**PSMB1 (Proteasome 20S subunit beta 1) in Ovis aries [A0AC11D8Q6]**

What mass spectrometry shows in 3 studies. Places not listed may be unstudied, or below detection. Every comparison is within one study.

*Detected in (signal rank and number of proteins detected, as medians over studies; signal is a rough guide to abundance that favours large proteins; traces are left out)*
liver [rank 610 of 4800 (1 study)]
sperm [rank 250 of 580 (1 study)]
lymphatic muscle cells [rank 510 of 770 (1 study)]